trpS (Tryptophan--tRNA ligase), Staphylococcus aureus

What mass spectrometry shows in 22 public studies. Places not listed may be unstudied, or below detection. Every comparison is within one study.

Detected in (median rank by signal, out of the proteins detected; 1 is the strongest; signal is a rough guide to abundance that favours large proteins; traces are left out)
  cultured cells: rank 330 of 1300 (19 studies, middle half 260 to 370)

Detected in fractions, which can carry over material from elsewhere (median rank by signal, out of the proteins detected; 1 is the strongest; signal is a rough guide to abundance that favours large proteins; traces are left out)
  cultured cells, insoluble fraction: rank 170 of 600 (1 study)

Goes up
  nanopillar surface NW-850-5 vs smooth titanium control surface, in Staphylococcus aureus Newman cells recovered from titanium discs after 24 h: 1.6x (n=3)
  16 h vs 3 h of growth, in secreted proteins from Staphylococcus aureus USA300 LAC cultures grown in TSB: 1.9x (n=4)

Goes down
  monensin-resistant mutant 1 vs susceptible parent strain, in Staphylococcus aureus USA300 JE2 strains grown in Mueller-Hinton broth: 1.3x (n=2)
  growth in milk vs growth on BHI, in Staphylococcus aureus JE2 (MRSA) cultures grown on agar: 1.8x (n=5)

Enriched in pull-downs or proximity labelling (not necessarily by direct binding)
  probe Cl-PM-P1 10 µM vs DMSO, in probe-labelled Staphylococcus aureus USA300 cells, avidin pull-down: 2.3x (n=4)